**Shmt2 Serine hydroxymethyltransferase, mitochondrial in Mus musculus (entries 1 to 262 of 524)**

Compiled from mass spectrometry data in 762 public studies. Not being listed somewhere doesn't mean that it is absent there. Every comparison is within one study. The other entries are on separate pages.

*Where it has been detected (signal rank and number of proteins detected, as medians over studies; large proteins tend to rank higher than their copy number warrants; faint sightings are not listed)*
- mIMCD-3 cells — rank 33 of 5100 (2 studies, 31 to 35)
- BMA3.1A7 cells — rank 46 of 5500 (1 study)
- hepatoma cells — rank 77 of 8600 (1 study)
- IMG microglial cells — rank 80 of 7700 (2 studies, 76 to 84)
- NSC-34 cells — rank 89 of 6300 (1 study)
- Neuro-2a cells — rank 95 of 6900 (3 studies, 51 to 100)
- CT26 cells — rank 59 of 2100 (1 study)
- fibroblasts — rank 100 of 6400 (2 studies, 63 to 140)
- LM3 cells — rank 99 of 5800 (1 study)
- cancer-associated fibroblasts — rank 99 of 5500 (1 study)
- lymph node fibroblastic reticular cells — rank 75 of 2800 (1 study)
- E0771 cells — rank 120 of 6000 (1 study)
- hematopoietic progenitor cells — rank 120 of 6600 (1 study)
- Th2 cells — rank 130 of 7200 (2 studies, 49 to 210)
- NCU10K cells — rank 95 of 3600 (1 study)
- cytotoxic T cells — rank 130 of 6600 (5 studies, 110 to 170)
- MEF cells — rank 120 of 5100 (1 study)
- activated splenocytes — rank 120 of 5000 (1 study)
- immortalized macrophages — rank 96 of 3400 (2 studies, 83 to 110)
- reprogrammed hepatocytes — rank 100 of 3800 (1 study)
- Ba/F3 cells — rank 120 of 4900 (3 studies, 93 to 120)
- MH22a cells — rank 140 of 6300 (1 study)
- RAW264.7 cells — rank 110 of 3800 (6 studies, 61 to 1300)
- KPK cells — rank 110 of 3700 (1 study)
- kidney medullary cells — rank 120 of 4200 (1 study)
- MIN6 cells — rank 140 of 5600 (2 studies, 120 to 170)
- N9 microglia — rank 150 of 6300 (1 study)
- CLU177 cells — rank 120 of 4100 (1 study)
- J774A.1 cells — rank 110 of 3200 (2 studies, 52 to 180)
- γδT17 cells — rank 160 of 6100 (1 study)
- fetal liver HSPCs — rank 130 of 3800 (1 study)
- LLC cells — rank 150 of 5500 (1 study)
- T-cell blasts — rank 140 of 4100 (1 study)
- blood progenitor cells — rank 210 of 8300 (1 study)
- kidney tubules — rank 180 of 6100 (2 studies, 170 to 190)
- activated B cells — rank 210 of 7800 (2 studies, 130 to 290)
- lymph node T cells — rank 200 of 7000 (1 study)
- immortalized bone marrow-derived macrophages — rank 160 of 4400 (5 studies, 55 to 390)
- CD8+ T cells — rank 200 of 6500 (15 studies, middle half 160 to 240)
- iKras PDAC cells — rank 180 of 5100 (1 study)
- primary myoblasts — rank 180 of 5000 (2 studies, 97 to 260)
- intestinal organoids — rank 150 of 3600 (2 studies, 88 to 220)
- spinal cord neural stem cells — rank 190 of 5400 (1 study)
- TtT/GF cells — rank 120 of 2000 (1 study)
- Pfa1 cells — rank 180 of 4100 (1 study)
- muscle satellite cells — rank 150 of 2700 (1 study)
- thymus — rank 260 of 7800 (3 studies, 220 to 620)
- embryonic fibroblasts — rank 210 of 5000 (23 studies, middle half 170 to 270)
- KP-1 cells — rank 180 of 3600 (1 study)
- spermatogonia — rank 230 of 5900 (2 studies, 140 to 320)
- Th17 cells — rank 200 of 4600 (2 studies, 110 to 290)
- gastruloids — rank 220 of 5000 (1 study)
- pancreatic epithelial cells — rank 230 of 5400 (1 study)
- MPC3 cells — rank 160 of 2500 (1 study)
- AML cells — rank 240 of 5600 (1 study)
- pluripotent stem cells — rank 270 of 7000 (1 study)
- embryonic stem cells — rank 230 of 5000 (24 studies, middle half 190 to 330)
- B16 cells — rank 250 of 5600 (1 study)
- lung adenocarcinoma cells — rank 250 of 5500 (1 study)
- activated T cells — rank 160 of 2300 (1 study)
- NIH-3T3 cells — rank 220 of 4100 (10 studies, middle half 160 to 240)
- hepatocytes — rank 200 of 3600 (6 studies, 110 to 740)
- C2C12 cells — rank 260 of 6100 (2 studies, 150 to 380)
- ML-1 cells — rank 290 of 7000 (1 study)
- tenocytes — rank 280 of 6200 (1 study)
- C2C12 myoblasts — rank 150 of 1700 (1 study)
- pancreatic cancer cells — rank 300 of 7100 (1 study)
- MutuDC cells — rank 300 of 6400 (1 study)
- kidney — rank 260 of 4800 (28 studies, middle half 220 to 370)
- neural stem cells — rank 230 of 3600 (4 studies, 86 to 810)
- preCFU-E bone marrow progenitors — rank 260 of 4400 (1 study)
- pulmonary artery smooth muscle cells — rank 180 of 2200 (1 study)
- RAW264.7 cells (Mus musculus with Streptococcus suis) — rank 210 of 2800 (1 study)
- anterior presomitic mesoderm — rank 350 of 7500 (1 study)
- posterior presomitic mesoderm — rank 340 of 7400 (1 study)
- liver — rank 260 of 4300 (92 studies, middle half 210 to 390)
- small cell lung cancer cells — rank 310 of 5700 (1 study)
- cortical cultures (Mus musculus with Human alphaherpesvirus 1) — rank 260 of 4100 (1 study)
- T cells — rank 300 of 5100 (4 studies, 100 to 520)
- bEnd.3 cells — rank 300 of 5300 (2 studies, 300 to 310)
- somites — rank 360 of 7500 (1 study)
- lung fibroblasts — rank 350 of 7100 (1 study)
- BV-2 cells — rank 340 of 6000 (5 studies, 120 to 430)
- LSK hematopoietic stem and progenitor cells — rank 180 of 1500 (1 study)
- monocytic MDSCs — rank 200 of 1900 (1 study)
- sperm — rank 300 of 4200 (3 studies, 210 to 570)
- osteoclasts — rank 270 of 3400 (1 study)
- B cells — rank 360 of 6000 (3 studies, 320 to 620)
- GT1-7 cells — rank 290 of 3700 (1 study)
- Pfa1 embryonic fibroblasts — rank 210 of 1900 (1 study)
- EpH4 cells — rank 200 of 1800 (1 study)
- primary hepatocytes — rank 340 of 4900 (2 studies, 220 to 460)
- Hepa 1-6 cells — rank 380 of 6100 (2 studies, 290 to 470)
- small intestine epithelium — rank 340 of 4900 (1 study)
- head — rank 380 of 5800 (1 study)
- mini-oocytes — rank 390 of 6000 (1 study)
- AML12 cells — rank 320 of 4100 (3 studies, 220 to 330)
- CGR8 cells — rank 390 of 6000 (1 study)
- induced regulatory T cells — rank 320 of 3800 (1 study)
- spleen B cells — rank 400 of 5900 (2 studies, 390 to 400)
- lineage-negative bone marrow cells — rank 330 of 4000 (1 study)
- skin fibroblasts — rank 390 of 5400 (1 study)
- spleen T cells — rank 310 of 3300 (1 study)
- muscle stem cells — rank 440 of 6900 (1 study)
- RIL-175 cells — rank 240 of 1900 (1 study)
- preMegE bone marrow progenitors — rank 360 of 4200 (1 study)
- neuroblastoma tumor — rank 500 of 8200 (2 studies, 400 to 610)
- cortical projection neurons — rank 210 of 1400 (1 study)
- Hoxb8 progenitor cells — rank 380 of 4800 (1 study)
- spinal cord stem cell cultures — rank 390 of 4900 (1 study)
- bone marrow inflammatory monocytes — rank 460 of 6700 (1 study)
- retinal progenitor cells — rank 390 of 4700 (1 study)
- naive CD8+ T cells — rank 400 of 4700 (2 studies, 320 to 480)
- CD4+ T cells — rank 470 of 6300 (8 studies, middle half 240 to 640)
- pericytes — rank 420 of 5000 (1 study)
- lung tumor-derived cells — rank 260 of 1800 (1 study)
- spleen — rank 490 of 6100 (13 studies, middle half 370 to 800)
- C2C12 myotubes — rank 380 of 3700 (4 studies, 170 to 710)
- J774A.1 macrophages — rank 63 of 98 (1 study)
- preosteoclasts — rank 480 of 5600 (1 study)
- PMJ2-R cells — rank 130 of 370 (1 study)
- spermatocytes — rank 550 of 7000 (1 study)
- 3T3-L1 adipocytes — rank 360 of 3000 (1 study)
- cortical cultures — rank 350 of 2700 (2 studies, 330 to 360)
- pancreas — rank 490 of 4800 (4 studies, 290 to 550)
- blood basophils — rank 430 of 3700 (1 study)
- glomerulus — rank 470 of 4100 (4 studies, 400 to 850)
- bone marrow monocytes — rank 470 of 4100 (1 study)
- orthotopic ovarian tumor — rank 230 of 930 (1 study)
- Hoxb8-derived macrophages — rank 550 of 5100 (2 studies, 380 to 720)
- colon epithelium (Mus musculus with Citrobacter rodentium) — rank 620 of 6300 (1 study)
- ovary — rank 660 of 6900 (2 studies, 470 to 850)
- spinal cord macrophages — rank 740 of 8400 (1 study)
- bone marrow-derived macrophages — rank 540 of 4300 (12 studies, middle half 330 to 800)
- embryonic cerebral cortex — rank 670 of 6200 (2 studies, 470 to 870)
- neocortex — rank 620 of 5100 (1 study)
- kidney glomerulus — rank 800 of 8800 (1 study)
- kidney (Mus musculus with Mouse kidney parvovirus) — rank 390 of 2100 (1 study)
- tail tendon — rank 420 of 2300 (1 study)
- sublingual gland — rank 540 of 3900 (1 study)
- lung tumor — rank 660 of 5500 (1 study)
- jejunum — rank 650 of 5400 (3 studies, 500 to 1100)
- B16-F10 cells — rank 770 of 7400 (1 study)
- reticulocytes — rank 400 of 2000 (1 study)
- hippocampal neurons — rank 780 of 7300 (2 studies, 690 to 860)
- hepatocellular carcinoma tumor — rank 300 of 1100 (1 study)
- marginal zone B cells — rank 640 of 4900 (1 study)
- intestinal epithelial cells — rank 780 of 7300 (1 study)
- forearm bone — rank 730 of 6400 (1 study)
- splenic marginal zone B cells — rank 640 of 4900 (1 study)
- calvarial osteoblasts — rank 650 of 4800 (1 study)
- bone marrow — rank 480 of 2600 (5 studies, 460 to 660)
- cardiac outflow tract — rank 740 of 6200 (1 study)
- calvaria — rank 640 of 4600 (1 study)
- Hoxb8-derived neutrophils — rank 590 of 3900 (1 study)
- intestinal crypts — rank 610 of 4100 (1 study)
- pelvis — rank 760 of 6100 (1 study)
- kidney cortex — rank 420 of 1800 (1 study)
- paw skin — rank 840 of 6900 (2 studies, 820 to 850)
- femur — rank 800 of 6200 (1 study)
- astrocytes — rank 840 of 6800 (2 studies, 740 to 940)
- pre-B cells — rank 560 of 3000 (2 studies, 130 to 990)
- submandibular gland — rank 640 of 3900 (1 study)
- left atrium — rank 770 of 5300 (2 studies, 670 to 860)
- right atrium — rank 800 of 5500 (2 studies, 690 to 910)
- colon epithelial cells — rank 740 of 4700 (4 studies, 440 to 1300)
- back skin — rank 650 of 3600 (1 study)
- J774A.1 cells (Mus musculus with Mycobacterium smegmatis) — rank 230 of 430 (1 study)
- right ventricle — rank 770 of 4800 (4 studies, 710 to 1200)
- hematopoietic stem cells — rank 440 of 1500 (3 studies, 430 to 540)
- left ventricle — rank 770 of 4700 (6 studies, 340 to 1200)
- neural progenitor cells — rank 770 of 4600 (2 studies, 430 to 1100)
- glomeruli — rank 1100 of 9700 (1 study)
- mixed forebrain culture — rank 680 of 3300 (1 study)
- MC3T3 cells — rank 260 of 480 (1 study)
- lens — rank 680 of 3100 (2 studies, 670 to 700)
- blastocyst — rank 820 of 4300 (4 studies, 460 to 1100)
- cardiomyocytes — rank 530 of 1800 (3 studies, 520 to 990)
- embryo — rank 920 of 5400 (2 studies, 340 to 1500)
- forepaw — rank 750 of 3500 (1 study)
- small intestine — rank 1000 of 6000 (2 studies, 970 to 1000)
- naive CD4+ T cells — rank 620 of 2300 (2 studies, 600 to 640)
- primary neurons — rank 1200 of 9200 (1 study)
- abscess interface (Mus musculus with Staphylococcus aureus) — rank 610 of 2200 (1 study)
- peritoneal mast cells — rank 900 of 4700 (1 study)
- cortical astrocytes — rank 460 of 1200 (1 study)
- thoracic aorta — rank 1200 of 7900 (1 study)
- alveolar type 2 cells — rank 820 of 3700 (1 study)
- peritoneal exudate cells — rank 920 of 4700 (1 study)
- large intestine — rank 1100 of 7300 (1 study)
- cortical neurons — rank 930 of 4700 (7 studies, 470 to 1100)
- podocytes — rank 1000 of 5500 (2 studies, 670 to 1300)
- mesangial cells — rank 800 of 3500 (1 study)
- dorsal root ganglion macrophages — rank 590 of 1900 (1 study)
- tendon — rank 750 of 3000 (2 studies, 270 to 1200)
- splenic red pulp macrophages — rank 1100 of 6400 (1 study)
- forebrain — rank 1200 of 7600 (1 study)
- back skin dermis — rank 620 of 1900 (1 study)
- ileum — rank 880 of 3800 (2 studies, 750 to 1000)
- late 2-cell embryo — rank 1000 of 5200 (2 studies, 990 to 1100)
- proximal colon — rank 1100 of 5900 (1 study)
- late 1-cell embryo — rank 1100 of 5200 (2 studies)
- blood myeloid cells — rank 1100 of 6000 (1 study)
- splenic CD4+ T cells — rank 610 of 1700 (1 study)
- diaphragm — rank 1200 of 6100 (1 study)
- stomach — rank 1300 of 7700 (3 studies, 930 to 1500)
- heart infarct border zone — rank 820 of 2900 (1 study)
- gastric epithelial cells — rank 1000 of 4400 (1 study)
- distal colon — rank 1200 of 6000 (1 study)
- pancreatic islets — rank 1200 of 5900 (5 studies, 1100 to 1300)
- heart — rank 960 of 3800 (30 studies, middle half 720 to 1100)
- soleus muscle — rank 1100 of 4800 (5 studies, 610 to 1400)
- bone marrow-derived dendritic cells — rank 890 of 3200 (1 study)
- heart left ventricle — rank 840 of 2900 (7 studies, 470 to 950)
- Paneth cells (Mus musculus with Salmonella enterica) — rank 1100 of 4600 (1 study)
- MII oocytes — rank 1200 of 5200 (2 studies, 1000 to 1300)
- mammary tumor cells — rank 840 of 2800 (2 studies, 560 to 1100)
- bone marrow stromal cells — rank 450 of 800 (1 study)
- cerebellum — rank 1200 of 5500 (9 studies, middle half 1100 to 1700)
- alveolar macrophages — rank 1000 of 4000 (1 study)
- type II pneumocytes — rank 650 of 1600 (1 study)
- dendritic cells — rank 380 of 560 (1 study)
- brain endothelial cells — rank 1100 of 4300 (5 studies, 850 to 1700)
- cultured microglia — rank 1400 of 7000 (1 study)
- neural retina — rank 1300 of 6200 (2 studies, 1100 to 1500)
- Paneth cells — rank 1100 of 4600 (1 study)
- colon — rank 1000 of 3400 (11 studies, middle half 800 to 1200)
- intestine — rank 1400 of 6000 (4 studies, 590 to 2100)
- embryo head — rank 1500 of 7400 (1 study)
- microglia — rank 1300 of 5200 (7 studies, 320 to 2400)
- ear dermis — rank 840 of 2000 (1 study)
- nucleus pulposus — rank 1200 of 4300 (1 study)
- 4-cell embryo — rank 1200 of 3600 (2 studies, 890 to 1400)
- muscle-tendon junction — rank 1100 of 3400 (1 study)
- gonadal white adipocytes — rank 1700 of 7600 (1 study)
- midbrain — rank 1400 of 5100 (1 study)
- retina — rank 1200 of 3800 (12 studies, middle half 1000 to 1400)
- bone marrow neutrophils — rank 1200 of 4000 (3 studies, 810 to 1700)
- skin — rank 1000 of 2700 (3 studies, 670 to 1100)
- cortical thymic epithelial cells — rank 1100 of 2900 (1 study)
- skeletal muscle fibers — rank 810 of 1700 (2 studies, 620 to 1000)
- sciatic nerve — rank 1700 of 7000 (3 studies, 900 to 2500)
- kidney abscess (Mus musculus with Staphylococcus aureus) — rank 920 of 2100 (1 study)
- prostate — rank 1100 of 3100 (2 studies, 1000 to 1200)
- bone marrow-derived macrophages (Mus musculus with Mycobacterium avium) — rank 950 of 2100 (1 study)
- 8-cell embryo — rank 1300 of 3900 (2 studies, 1000 to 1600)
- synovial fluid cells — rank 1200 of 3100 (1 study)
- tibialis anterior muscle — rank 1100 of 3000 (1 study)
- Purkinje cells — rank 1100 of 2600 (1 study)
- inhibitory forebrain neurons — rank 1300 of 3800 (1 study)
- liver-recruited macrophages — rank 1500 of 4600 (1 study)
- quadriceps muscle — rank 1400 of 4000 (3 studies, 1200 to 2500)
- cortico-hippocampal neurons — rank 1300 of 3800 (1 study)
- lung — rank 1700 of 5800 (17 studies, middle half 1300 to 1900)
- liver sinusoidal endothelial cells — rank 1800 of 6500 (1 study)
- renal proximal tubule cells — rank 1000 of 2000 (1 study)
- morula — rank 1500 of 4300 (2 studies, 1100 to 1900)
- dorsal root ganglion — rank 2000 of 7900 (3 studies, 1100 to 2200)
- gastrocnemius muscle — rank 1300 of 3400 (4 studies, 1200 to 1600)
- mast cells — rank 1900 of 6600 (1 study)
- cecal submucosal edema — rank 1100 of 2100 (1 study)
- nucleus accumbens — rank 1700 of 5400 (1 study)